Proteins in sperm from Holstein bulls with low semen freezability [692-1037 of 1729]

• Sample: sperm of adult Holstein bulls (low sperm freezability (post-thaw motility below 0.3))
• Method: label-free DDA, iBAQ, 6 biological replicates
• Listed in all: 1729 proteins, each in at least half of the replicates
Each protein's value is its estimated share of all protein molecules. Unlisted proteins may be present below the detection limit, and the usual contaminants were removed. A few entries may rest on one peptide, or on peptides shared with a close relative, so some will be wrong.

| rank | gene | protein name | amount (ppm) | seen in |
| --- | --- | --- | --- | --- |
| 692 | TXNRD1 | Thioredoxin reductase 1, cytoplasmic | 66 | 6/6 |
| 693 | LOC283398 | Succinate-CoA ligase subunit beta | 66 | 4/6 |
| 694 | DYNLT2 | Dynein light chain Tctex-type 2 | 66 | 5/6 |
| 695 | PRPS1 | Ribose-phosphate pyrophosphokinase 1 | 66 | 6/6 |
| 696 | ARF4 | ADP-ribosylation factor 4 | 65 | 6/6 |
| 697 | LYRM7 | Complex III assembly factor LYRM7 | 65 | 5/6 |
| 698 | AK2 | Adenylate kinase 2, mitochondrial | 64 | 6/6 |
| 699 | Q2M2T8 | Uncharacterized protein C1orf185 homolog | 64 | 6/6 |
| 700 | ACTC1/ACTA1 | Actin, alpha cardiac muscle 1 | 63 | 6/6 |
| 701 | A0A3Q1MQE3 |  | 63 | 6/6 |
| 702 | FAM161A | Protein FAM161A | 63 | 6/6 |
| 703 | ARIH2 | RBR-type E3 ubiquitin transferase | 63 | 6/6 |
| 704 | TOMM34 | Mitochondrial import receptor subunit TOM34 | 62 | 6/6 |
| 705 | UBXN6 | UBX domain-containing protein 6 | 62 | 6/6 |
| 706 | A0A3Q1MB60 |  | 62 | 6/6 |
| 707 | LOC100299268 | Fibronectin type-II domain-containing protein | 61 | 5/6 |
| 708 | P00974 | Pancreatic trypsin inhibitor | 61 | 6/6 |
| 709 | ARMC3 | Armadillo repeat containing 3 | 61 | 6/6 |
| 710 | EEF1G | Elongation factor 1-gamma | 61 | 6/6 |
| 711 | COX7A2L | Cytochrome c oxidase subunit 7A2-like, mitochondrial | 61 | 6/6 |
| 712 | ENTPD1 | Ectonucleoside triphosphate diphosphohydrolase 1 | 60 | 6/6 |
| 713 | SPATA20 | Spermatogenesis-associated protein 20 | 60 | 6/6 |
| 714 | NUDT9 | ADP-ribose pyrophosphatase, mitochondrial | 60 | 6/6 |
| 715 | MROH2B | Maestro heat like repeat family member 2B | 60 | 6/6 |
| 716 | LOC523503 | Alpha-mannosidase | 59 | 6/6 |
| 717 | CEP44 | Centrosomal protein of 44 kDa | 58 | 6/6 |
| 718 | A0A3Q1ME15 |  | 58 | 6/6 |
| 719 | F1MNH9 |  | 58 | 6/6 |
| 720 | BoLA | Non-MHC class I antigen | 57 | 5/6 |
| 721 | LMNA | Prelamin-A/C | 57 | 6/6 |
| 722 | SLC25A32 | Solute carrier family 25 member 32 | 57 | 6/6 |
| 723 | A0A3Q1MGE5 |  | 57 | 6/6 |
| 724 | SLC25A4 | ADP/ATP translocase 1 | 56 | 6/6 |
| 725 | ARHGDIA | Rho GDP-dissociation inhibitor 1 | 56 | 6/6 |
| 726 | A0A3Q1MH91 |  | 56 | 6/6 |
| 727 | COX6B1 | Cytochrome c oxidase subunit 6B1 | 55 | 6/6 |
| 728 | F1MY24 | T-complex protein 1 subunit theta-like 2 | 55 | 6/6 |
| 729 | C1QTNF5 | C1QTNF5 protein | 55 | 6/6 |
| 730 | UQCRH | Cytochrome b-c1 complex subunit 6, mitochondrial | 55 | 6/6 |
| 731 | KNSTRN | Chromosome 15 open reading frame 23 ortholog | 55 | 6/6 |
| 732 | NUP58 | NUPL1 protein | 55 | 6/6 |
| 733 | NIPSNAP3A | Nipsnap homolog 3A | 55 | 6/6 |
| 734 | A0A3Q1NMZ4 |  | 55 | 6/6 |
| 735 | NYD-SP21 | MS4A13 protein | 54 | 6/6 |
| 736 | DRC1 | Dynein regulatory complex protein 1 | 54 | 6/6 |
| 737 | LIPE | Hormone-sensitive lipase | 54 | 6/6 |
| 738 | PDP1 | [Pyruvate dehydrogenase [acetyl-transferring]]-phosphatase 1, mitochondrial | 54 | 6/6 |
| 739 | PPP2CA/PPP2CB | Serine/threonine-protein phosphatase 2A catalytic subunit alpha isoform | 54 | 6/6 |
| 740 | LOC617406 | Serpin B6 | 54 | 6/6 |
| 741 | XPNPEP3 | Xaa-Pro aminopeptidase | 54 | 6/6 |
| 742 | DNAJB8 | DnaJ heat shock protein family (Hsp40) member B8 | 54 | 6/6 |
| 743 | ACTR1A | Actin related protein 1A | 54 | 6/6 |
| 744 | TEX46 | Testis expressed 46 | 54 | 6/6 |
| 745 | NAXE | NAD(P)H-hydrate epimerase | 53 | 6/6 |
| 746 | HEXA | Beta-hexosaminidase subunit alpha | 53 | 6/6 |
| 747 | G3MZM8 |  | 53 | 6/6 |
| 748 | CDC34 | E2 ubiquitin-conjugating enzyme | 53 | 6/6 |
| 749 | NFS1 | Cysteine desulfurase | 53 | 6/6 |
| 750 | NDUFV3 | NADH dehydrogenase [ubiquinone] flavoprotein 3, mitochondrial | 53 | 6/6 |
| 751 | LRRC23 | Leucine-rich repeat-containing protein 23 | 53 | 6/6 |
| 752 | RAN | GTP-binding nuclear protein Ran | 52 | 6/6 |
| 753 | CCDC188 | Coiled-coil domain containing 188 | 52 | 6/6 |
| 754 | CAPNS1 | Calpain small subunit 1 | 52 | 6/6 |
| 755 | HSP90B1 | Endoplasmin | 51 | 6/6 |
| 756 | F1MR53 |  | 51 | 6/6 |
| 757 | LOC515755 | Transporter | 51 | 6/6 |
| 758 | RALB | small monomeric GTPase | 51 | 6/6 |
| 759 | LOC782385 | Sentrin-specific protease 8 | 51 | 6/6 |
| 760 | CFAP70 | Cilia and flagella associated protein 70 | 51 | 6/6 |
| 761 | A0A3Q1MZQ1 | Cytochrome c oxidase subunit 8 | 51 | 6/6 |
| 762 | DDT | D-dopachrome decarboxylase | 51 | 6/6 |
| 763 | TEX47 | Testis expressed 47 | 50 | 6/6 |
| 764 | TMEM205 | Transmembrane protein 205 | 50 | 6/6 |
| 765 | CFL1 | Cofilin-1 | 50 | 6/6 |
| 766 | DPP4 | Dipeptidyl peptidase 4 | 50 | 6/6 |
| 767 | LOC132342087 | Uncharacterized protein | 49 | 6/6 |
| 768 | SLC25A11 | Mitochondrial 2-oxoglutarate/malate carrier protein | 49 | 6/6 |
| 769 | A0A3Q1MG14 |  | 49 | 6/6 |
| 770 | RAE1 | mRNA export factor | 49 | 6/6 |
| 771 | STXBP2 | Syntaxin-binding protein 1 | 49 | 6/6 |
| 772 | DNAJC5 | DnaJ homolog subfamily C member 5 | 49 | 6/6 |
| 773 | A0A3Q1N3I9 | Ig-like domain-containing protein | 49 | 6/6 |
| 774 | HSPA4L | Heat shock 70 kDa protein 4L | 49 | 6/6 |
| 775 | IGBP1 | IGBP1 protein | 48 | 6/6 |
| 776 | LOC527795 | Peptidase S1 domain-containing protein | 48 | 6/6 |
| 777 | IQCF2 | IQ domain-containing protein F2 | 48 | 5/6 |
| 778 | CFAP91 | Cilia- and flagella-associated protein 91 | 47 | 6/6 |
| 779 | FIS1 | Mitochondrial fission 1 protein | 47 | 6/6 |
| 780 | CHCHD6 | MICOS complex subunit MIC25 | 47 | 6/6 |
| 781 | NNT | NAD(P) transhydrogenase, mitochondrial | 47 | 6/6 |
| 782 | STKLD1 | Serine/threonine kinase like domain containing 1 | 46 | 6/6 |
| 783 | SSBP1 | Single-stranded DNA-binding protein, mitochondrial | 46 | 6/6 |
| 784 | DYDC1 | DPY30 domain-containing protein 1 | 46 | 6/6 |
| 785 | LOC518224 | Membrane cofactor protein | 46 | 6/6 |
| 786 | MDH1B | Putative malate dehydrogenase 1B | 45 | 6/6 |
| 787 | CLTC | Clathrin heavy chain 1 | 45 | 6/6 |
| 788 | NUP155 | Nuclear pore complex protein Nup155 | 45 | 6/6 |
| 789 | NPNT | Nephronectin | 45 | 6/6 |
| 790 | PPIA | Peptidyl-prolyl cis-trans isomerase A | 45 | 6/6 |
| 791 | ODAD1 | Outer dynein arm-docking complex subunit 1 | 45 | 6/6 |
| 792 | PPP2R1A | Serine/threonine-protein phosphatase 2A 65 kDa regulatory subunit A alpha isoform | 44 | 6/6 |
| 793 | RHCG | Ammonium transporter Rh type C | 44 | 6/6 |
| 794 | CFAP107 | Cilia- and flagella-associated protein 107 | 44 | 6/6 |
| 795 | CCDC116 | Coiled-coil domain containing 116 | 44 | 6/6 |
| 796 | NAXD | ATP-dependent (S)-NAD(P)H-hydrate dehydratase | 43 | 6/6 |
| 797 | F1N1Z8 |  | 43 | 6/6 |
| 798 | MS4A13 | Membrane-spanning 4-domains subfamily A member 13 | 43 | 5/6 |
| 799 | STOML2 | Stomatin-like protein 2, mitochondrial | 43 | 6/6 |
| 800 | LOC522128 | Ig-like domain-containing protein | 43 | 6/6 |
| 801 | PDK3 | Protein-serine/threonine kinase | 43 | 6/6 |
| 802 | CTSS | Cathepsin S | 43 | 6/6 |
| 803 | RNASE6 | Ribonuclease K6 | 43 | 6/6 |
| 804 | CFAP90 | Cilia and flagella associated protein 90 | 43 | 6/6 |
| 805 | ALDH7A1 | Alpha-aminoadipic semialdehyde dehydrogenase | 43 | 6/6 |
| 806 | G8CY17 | Beta-defensin | 43 | 6/6 |
| 807 | F1N7P3 | EF-hand domain-containing protein | 42 | 6/6 |
| 808 | TOMM22 | Mitochondrial import receptor subunit TOM22 homolog | 42 | 6/6 |
| 809 | ENPP5 | Ectonucleotide pyrophosphatase/phosphodiesterase family member 5 | 42 | 6/6 |
| 810 | CFAP263 | Cilia- and flagella-associated protein 263 | 42 | 6/6 |
| 811 | ATP5PF | ATP synthase peripheral stalk subunit F6, mitochondrial | 42 | 5/6 |
| 812 | ACOT7 | palmitoyl-CoA hydrolase | 42 | 6/6 |
| 813 | LOC516442 | Patched domain-containing protein 3 | 42 | 6/6 |
| 814 | G3N1S7 |  | 42 | 6/6 |
| 815 | HTATIP2 | Protein HTATIP2 | 42 | 6/6 |
| 816 | EZR | Ezrin | 42 | 6/6 |
| 817 | CST9 | Cystatin-9 | 41 | 6/6 |
| 818 | CFAP206 | Cilia- and flagella-associated protein 206 | 41 | 6/6 |
| 819 | PCYT1A | choline-phosphate cytidylyltransferase | 41 | 6/6 |
| 820 | A0A3Q1MUK9 |  | 41 | 6/6 |
| 821 | FAM170B | Family with sequence similarity 170 member B | 41 | 6/6 |
| 822 | EFCAB3 | EF-hand calcium-binding domain-containing protein 3 | 41 | 6/6 |
| 823 | SCO1 | Protein SCO1 homolog, mitochondrial | 41 | 6/6 |
| 824 | PSMD7 | 26S proteasome non-ATPase regulatory subunit 7 | 41 | 6/6 |
| 825 | CETN1 | Centrin-1 | 40 | 6/6 |
| 826 | MGC133647 | Proteolipid protein 2 | 40 | 4/6 |
| 827 | GARIN5A | Golgi-associated RAB2 interactor protein 5A | 40 | 6/6 |
| 828 | NSF | Vesicle-fusing ATPase | 40 | 6/6 |
| 829 | LOC112442047 | Disintegrin and metalloproteinase domain-containing protein 1a-like | 39 | 6/6 |
| 830 | SIRT5 | NAD-dependent protein deacylase sirtuin-5, mitochondrial | 39 | 6/6 |
| 831 | CFAP210 | Cilia- and flagella- associated protein 210 | 39 | 6/6 |
| 832 | ND5 | NADH-ubiquinone oxidoreductase chain 5 | 39 | 6/6 |
| 833 | ABCC12 | ATP-binding cassette sub-family C member 12 | 39 | 6/6 |
| 834 | METTL27 | Methyltransferase like 27 | 39 | 6/6 |
| 835 | MMAB | Corrinoid adenosyltransferase MMAB | 39 | 6/6 |
| 836 | PDIA3 | Protein disulfide-isomerase A3 | 38 | 6/6 |
| 837 | UBE2L3 | Ubiquitin-conjugating enzyme E2 L3 | 38 | 5/6 |
| 838 | NXN | Nucleoredoxin | 38 | 6/6 |
| 839 | MIX23 | Protein MIX23 | 38 | 6/6 |
| 840 | PIERCE2 | Piercer of microtubule wall 2 protein | 38 | 6/6 |
| 841 | CHDH | Choline dehydrogenase | 38 | 6/6 |
| 842 | TTC29 | Tetratricopeptide repeat protein 29 | 38 | 6/6 |
| 843 | DNAH6 | Dynein axonemal heavy chain 6 | 38 | 6/6 |
| 844 | CCDC65 | Dynein regulatory complex subunit 2 | 38 | 6/6 |
| 845 | SLC3A2 | SLC3A2 protein | 38 | 6/6 |
| 846 | ZMYND12 | Zinc finger MYND-type containing 12 | 38 | 6/6 |
| 847 | HIGD1D | HIG1 domain family, member 1D | 37 | 6/6 |
| 848 | CFAP68 | Cilia- and flagella-associated protein 68 | 37 | 6/6 |
| 849 | CCDC81 | Coiled-coil domain containing 81 | 37 | 6/6 |
| 850 | NME2 | Nucleoside diphosphate kinase B | 37 | 6/6 |
| 851 | RAC1 | Ras-related C3 botulinum toxin substrate 1 | 37 | 4/6 |
| 852 | LACTB2 | Endoribonuclease LACTB2 | 37 | 6/6 |
| 853 | ART3 | NAD(P)(+)--arginine ADP-ribosyltransferase | 37 | 6/6 |
| 854 | RPIA | Ribose-5-phosphate isomerase | 37 | 6/6 |
| 855 | CMTM2 | CKLF-like MARVEL transmembrane domain containing 2 | 36 | 5/6 |
| 856 | ATL3 | ATL3 protein | 36 | 6/6 |
| 857 | LRRC34 | Leucine rich repeat containing 34 | 36 | 6/6 |
| 858 | SLC9B1 | Solute carrier family 9 member B1 | 36 | 6/6 |
| 859 | LOC100301024 | Core Histone H2A/H2B/H3 domain-containing protein | 36 | 6/6 |
| 860 | UBXN11 | UBX domain-containing protein 11 | 36 | 6/6 |
| 861 | RSPH3 | Radial spoke head protein 3 homolog | 36 | 6/6 |
| 862 | GAA | Lysosomal alpha-glucosidase | 36 | 6/6 |
| 863 | NUP35 | Nucleoporin NUP35 | 36 | 6/6 |
| 864 | NRDC | Nardilysin | 36 | 6/6 |
| 865 | LOC112444617 | Beta-defensin-like domain-containing protein | 36 | 5/6 |
| 866 | CD9 | CD9 antigen | 36 | 4/6 |
| 867 | DNAJC11 | DnaJ homolog subfamily C member 11 | 35 | 6/6 |
| 868 | HDAC11 | Histone deacetylase 11 | 35 | 6/6 |
| 869 | LOC524810 | Ig-like domain-containing protein | 35 | 6/6 |
| 870 | UBA6 | Ubiquitin-like modifier-activating enzyme 6 | 35 | 6/6 |
| 871 | AGPAT5 | 1-acylglycerol-3-phosphate O-acyltransferase 5 | 35 | 6/6 |
| 872 | RPL7 | Large ribosomal subunit protein uL30 | 35 | 6/6 |
| 873 | PRSS8 | tryptase | 35 | 6/6 |
| 874 | SDR39U1 | Epimerase family protein SDR39U1 | 35 | 6/6 |
| 875 | SIAE | Sialate O-acetylesterase | 35 | 6/6 |
| 876 | MANBA | Beta-mannosidase | 35 | 6/6 |
| 877 | TIMM21 | Mitochondrial import inner membrane translocase subunit Tim21 | 35 | 6/6 |
| 878 | E1B715 |  | 35 | 6/6 |
| 879 | LACTB | Serine beta-lactamase-like protein LACTB, mitochondrial | 35 | 6/6 |
| 880 | OLA1 | Obg-like ATPase 1 | 35 | 6/6 |
| 881 | DNAI7 | Dynein axonemal intermediate chain 7 | 34 | 6/6 |
| 882 | LOC407148 | NAD(P)(+)--arginine ADP-ribosyltransferase | 34 | 6/6 |
| 883 | SH3GLB1 | Endophilin-B1 | 34 | 6/6 |
| 884 | G3MZS1 |  | 34 | 5/6 |
| 885 | RGS22 | Regulator of G-protein signaling 22 | 34 | 6/6 |
| 886 | CFAP43 | Cilia- and flagella-associated protein 43 | 34 | 6/6 |
| 887 | CREG1 | Cellular repressor of E1A stimulateds 1 | 34 | 6/6 |
| 888 | SPEM2 | SPEM family member 2 | 34 | 6/6 |
| 889 | Q2TBK0 | Uncharacterized protein C6orf163 homolog | 34 | 6/6 |
| 890 | G5E6C5 | ADAM metallopeptidase domain 20 | 34 | 6/6 |
| 891 | OTUB2 | ubiquitinyl hydrolase 1 | 34 | 6/6 |
| 892 | PDPR | Pyruvate dehydrogenase phosphatase regulatory subunit, mitochondrial | 33 | 6/6 |
| 893 | PSMG2 | Proteasome assembly chaperone 2 | 33 | 5/6 |
| 894 | SPMIP1 | Sperm microtubule inner protein 1 | 33 | 5/6 |
| 895 | ALDH5A1 | Succinate-semialdehyde dehydrogenase | 33 | 6/6 |
| 896 | PROCA1 | Protein PROCA1 | 33 | 5/6 |
| 897 | ALMS1 | ALMS1 centrosome and basal body associated protein | 33 | 6/6 |
| 898 | DCTN2 | Dynactin subunit 2 | 33 | 6/6 |
| 899 | TMCO2 | Transmembrane and coiled-coil domain-containing protein 2 | 33 | 6/6 |
| 900 | IQUB | IQ motif and ubiquitin domain containing | 33 | 6/6 |
| 901 | DNAH1 | Dynein axonemal heavy chain 1 | 33 | 6/6 |
| 902 | CCDC40 | Coiled-coil domain 40 molecular ruler complex subunit | 33 | 6/6 |
| 903 | CFAP61 | Cilia and flagella associated protein 61 | 33 | 6/6 |
| 904 | EEF1E1 | Eukaryotic translation elongation factor 1 epsilon-1 | 33 | 6/6 |
| 905 | PSMC6 | 26S proteasome regulatory subunit 10B | 33 | 6/6 |
| 906 | YWHAE | 14-3-3 protein epsilon | 32 | 6/6 |
| 907 | PPT1 | Palmitoyl-protein thioesterase 1 | 32 | 6/6 |
| 908 | Q2YDJ5 | Uncharacterized protein CXorf66 homolog | 32 | 6/6 |
| 909 | THNSL1 | Threonine synthase like 1 | 32 | 6/6 |
| 910 | CPPED1 | Serine/threonine-protein phosphatase CPPED1 | 32 | 6/6 |
| 911 | NUP54 | 54 kDa nucleoporin | 32 | 6/6 |
| 912 | CTSD | Cathepsin D | 32 | 6/6 |
| 913 | GALM | Galactose mutarotase | 32 | 6/6 |
| 914 | G6PC3 | Glucose-6-phosphatase 3 | 32 | 6/6 |
| 915 | DNAH2 | Dynein axonemal heavy chain 2 | 31 | 6/6 |
| 916 | RNASE1 | Ribonuclease pancreatic | 31 | 5/6 |
| 917 | IQGAP2 | IQ motif containing GTPase activating protein 2 | 31 | 6/6 |
| 918 | ACSS1 | Acetyl-coenzyme A synthetase | 31 | 5/6 |
| 919 | MICOS10 | MICOS complex subunit MIC10 | 31 | 4/6 |
| 920 | TCEB2 | Elongin-B | 31 | 6/6 |
| 921 | IQCD | Dynein regulatory complex protein 10 | 31 | 6/6 |
| 922 | PIERCE1 | Piercer of microtubule wall 1 protein | 31 | 6/6 |
| 923 | DNAH10 | Dynein axonemal heavy chain 10 | 30 | 6/6 |
| 924 | DNAH12 | Dynein axonemal heavy chain 12 | 30 | 6/6 |
| 925 | LETM1 | Mitochondrial proton/calcium exchanger protein | 30 | 6/6 |
| 926 | UCHL3 | Ubiquitin carboxyl-terminal hydrolase isozyme L3 | 30 | 6/6 |
| 927 | TMEM14C | Transmembrane protein 14C | 30 | 5/6 |
| 928 | F1MLM6 |  | 30 | 6/6 |
| 929 | TCP11 | T-complex 11 | 30 | 6/6 |
| 930 | PSMD11 | 26S proteasome non-ATPase regulatory subunit 11 | 30 | 6/6 |
| 931 | DNAH3 | Dynein axonemal heavy chain 3 | 30 | 6/6 |
| 932 | MECR | Enoyl-[acyl-carrier-protein] reductase, mitochondrial | 29 | 6/6 |
| 933 | P81947 | Tubulin alpha-1B chain | 29 | 6/6 |
| 934 | STYXL1 | STYXL1 protein | 29 | 6/6 |
| 935 | LOC788425 | NADP-dependent oxidoreductase domain-containing protein | 29 | 6/6 |
| 936 | LIN7C | Protein lin-7 homolog C | 29 | 6/6 |
| 937 | A0A3Q1M928 |  | 29 | 6/6 |
| 938 | SLC25A22 | Mitochondrial glutamate carrier 1 | 29 | 6/6 |
| 939 | PSMD2 | 26S proteasome non-ATPase regulatory subunit 2 | 29 | 6/6 |
| 940 | PRPSAP1 | Phosphoribosyl pyrophosphate synthase-associated protein 1 | 29 | 6/6 |
| 941 | COX3 | Cytochrome c oxidase subunit 3 | 29 | 4/6 |
| 942 | S100A12 | Protein S100-A12 | 29 | 4/6 |
| 943 | LETM2 | Leucine zipper and EF-hand containing transmembrane protein 2 | 28 | 6/6 |
| 944 | DNAJC5B | DnaJ homolog subfamily C member 5B | 28 | 6/6 |
| 945 | ANG2 | Angiogenin-2 | 28 | 3/6 |
| 946 | MICOS13 | MICOS complex subunit MIC13 | 28 | 6/6 |
| 947 | C1QBP | Complement component 1 Q subcomponent-binding protein, mitochondrial | 28 | 6/6 |
| 948 | ADAM3A | ADAM metallopeptidase domain 3A (cyritestin 1) | 28 | 6/6 |
| 949 | YWHAG | 14-3-3 protein gamma | 28 | 6/6 |
| 950 | FABP3 | Fatty acid-binding protein, heart | 28 | 6/6 |
| 951 | TMEM126A | Transmembrane protein 126A | 28 | 6/6 |
| 952 | SDF4 | 45 kDa calcium-binding protein | 27 | 5/6 |
| 953 | SPCS3 | Signal peptidase complex subunit 3 | 27 | 6/6 |
| 954 | PSMD8 | 26S proteasome non-ATPase regulatory subunit 8 | 27 | 6/6 |
| 955 | COASY | Bifunctional coenzyme A synthase | 27 | 6/6 |
| 956 | KATNAL2 | Katanin p60 ATPase-containing subunit A-like 2 | 27 | 6/6 |
| 957 | TRAPPC3 | Trafficking protein particle complex subunit | 27 | 6/6 |
| 958 | RAB8A | Ras-related protein Rab-8A | 27 | 6/6 |
| 959 | ND4 | NADH-ubiquinone oxidoreductase chain 4 | 27 | 6/6 |
| 960 | YWHAQ | 14-3-3 protein theta | 27 | 6/6 |
| 961 | TMEM65 | Transmembrane protein 65 | 26 | 6/6 |
| 962 | RAB28 | Ras-related protein Rab-28 | 26 | 6/6 |
| 963 | SLC44A5 | Choline transporter-like protein | 26 | 6/6 |
| 964 | LRRC51 | Leucine-rich repeat-containing protein 51 | 26 | 5/6 |
| 965 | EIF4A1 | Eukaryotic initiation factor 4A-I | 26 | 6/6 |
| 966 | PSMC3 | Proteasome 26S subunit, ATPase 3 | 26 | 6/6 |
| 967 | RABGAP1 | Rab GTPase-activating protein 1 | 26 | 5/6 |
| 968 | HSP90AB1 | Heat shock protein HSP 90-beta | 25 | 6/6 |
| 969 | NCSTN | Nicastrin | 25 | 6/6 |
| 970 | MGC137030 | Uncharacterized protein MGC137030 | 25 | 6/6 |
| 971 | MAOA | Amine oxidase [flavin-containing] A | 25 | 6/6 |
| 972 | ITGA6 | Integrin alpha-6 | 25 | 6/6 |
| 973 | BPIFA3 | BPI fold containing family A member 3 | 25 | 6/6 |
| 974 | HMOX2 | heme oxygenase (biliverdin-producing) | 25 | 6/6 |
| 975 | LOC613282 | Uncharacterized protein | 25 | 6/6 |
| 976 | CILP2 | Cartilage intermediate layer protein 2 | 25 | 6/6 |
| 977 | ND1 | NADH-ubiquinone oxidoreductase chain 1 | 25 | 6/6 |
| 978 | WDR77 | Methylosome protein WDR77 | 25 | 6/6 |
| 979 | AHCY | Adenosylhomocysteinase | 25 | 6/6 |
| 980 | AK9 | Cilia- and flagella-associated protein 206 | 25 | 6/6 |
| 981 | BAG6 | Large proline-rich protein BAG6 | 24 | 6/6 |
| 982 | PSMD3 | 26S proteasome non-ATPase regulatory subunit 3 | 24 | 6/6 |
| 983 | XPO1 | Exportin-1 | 24 | 6/6 |
| 984 | RAK2 | Inactive ribonuclease-like protein 9 | 24 | 6/6 |
| 985 | F1MRG6 |  | 24 | 4/6 |
| 986 | LTA4H | Leukotriene A-4 hydrolase | 24 | 5/6 |
| 987 | TSSK3 | Testis-specific serine/threonine-protein kinase 3 | 24 | 6/6 |
| 988 | OTUB1 | Ubiquitin thioesterase | 24 | 6/6 |
| 989 | GLB1 | Beta-galactosidase | 24 | 6/6 |
| 990 | OPA3 | Optic atrophy 3 protein homolog | 24 | 6/6 |
| 991 | TBC1D21 | TBC1 domain family, member 21 | 24 | 6/6 |
| 992 | CFAP144 | Cilia- and flagella-associated protein 144 | 24 | 4/6 |
| 993 | PGD | 6-phosphogluconate dehydrogenase, decarboxylating | 24 | 6/6 |
| 994 | LOC112442293 | MARVEL domain-containing protein | 24 | 6/6 |
| 995 | PSMC1 | 26S proteasome regulatory subunit 4 | 24 | 6/6 |
| 996 | H2AC6 | Histone H2A | 24 | 5/6 |
| 997 | REEP6 | Receptor expression-enhancing protein 6 | 24 | 6/6 |
| 998 | CCDC42 | Coiled-coil domain-containing protein 42 | 23 | 6/6 |
| 999 | PRSS37 | Probable inactive serine protease 37 | 23 | 6/6 |
| 1000 | DNAI3 | Dynein axonemal intermediate chain 3 | 23 | 6/6 |
| 1001 | SNAP23 | Synaptosomal-associated protein | 23 | 6/6 |
| 1002 | PKD2L2 | Polycystin-2-like protein 2 | 23 | 6/6 |
| 1003 | WARS2 | Tryptophan--tRNA ligase, mitochondrial | 23 | 6/6 |
| 1004 | PSMD6 | 26S proteasome non-ATPase regulatory subunit 6 | 23 | 6/6 |
| 1005 | AKR1A1 | Aldo-keto reductase family 1 member A1 | 23 | 6/6 |
| 1006 | LOC101907989 | Protein LEG1 homolog | 23 | 6/6 |
| 1007 | LRRD1 | Leucine-rich repeat and death domain-containing protein 1 | 23 | 6/6 |
| 1008 | ITM2B | Integral membrane protein 2B | 23 | 6/6 |
| 1009 | LOC528549 | Similar to DnaJ (Hsp40) homolog, subfamily B, member 3 | 22 | 6/6 |
| 1010 | LOC112442231 | NTR domain-containing protein | 22 | 6/6 |
| 1011 | DSTN | Destrin | 22 | 6/6 |
| 1012 | MYH15 | Myosin heavy chain 15 | 22 | 5/6 |
| 1013 | P0C920 | UPF0728 protein C10orf53 homolog | 22 | 4/6 |
| 1014 | ATP6AP2 | Renin receptor | 22 | 6/6 |
| 1015 | ATP6V1H | V-type proton ATPase subunit H | 22 | 6/6 |
| 1016 | F1N530 |  | 22 | 6/6 |
| 1017 | ELOC | Elongin-C | 22 | 6/6 |
| 1018 | PPP1R7 | Protein phosphatase 1 regulatory subunit 7 | 22 | 6/6 |
| 1019 | TUBB5 | Tubulin beta-5 chain | 22 | 6/6 |
| 1020 | LRRC74A | Leucine rich repeat containing 74A | 22 | 3/6 |
| 1021 | ME1 | Malic enzyme | 22 | 6/6 |
| 1022 | PRSS58 | Probable inactive serine protease 58 | 22 | 5/6 |
| 1023 | LOC786974 | Beta-hexosaminidase | 22 | 6/6 |
| 1024 | SLFNL1 | Schlafen like 1 | 22 | 6/6 |
| 1025 | SPAG17 | Sperm associated antigen 17 | 21 | 6/6 |
| 1026 | NIT1 | Deaminated glutathione amidase | 21 | 6/6 |
| 1027 | HIBCH | 3-hydroxyisobutyryl-CoA hydrolase, mitochondrial | 21 | 6/6 |
| 1028 | HSD17B8 | (3R)-3-hydroxyacyl-CoA dehydrogenase | 21 | 6/6 |
| 1029 | LRRC71 | Leucine rich repeat containing 71 | 21 | 6/6 |
| 1030 | PPP1CB | Serine/threonine-protein phosphatase PP1-beta catalytic subunit | 21 | 6/6 |
| 1031 | A0A3Q1LZ82 |  | 21 | 6/6 |
| 1032 | APRT | Adenine phosphoribosyltransferase | 21 | 6/6 |
| 1033 | ACP1 | Low molecular weight phosphotyrosine protein phosphatase | 21 | 6/6 |
| 1034 | A0A3Q1M5W1 |  | 20 | 5/6 |
| 1035 | PSMD13 | 26S proteasome non-ATPase regulatory subunit 13 | 20 | 6/6 |
| 1036 | LCP1 | Lymphocyte cytosolic protein 1 | 20 | 6/6 |
| 1037 | COIL | Coilin | 20 | 6/6 |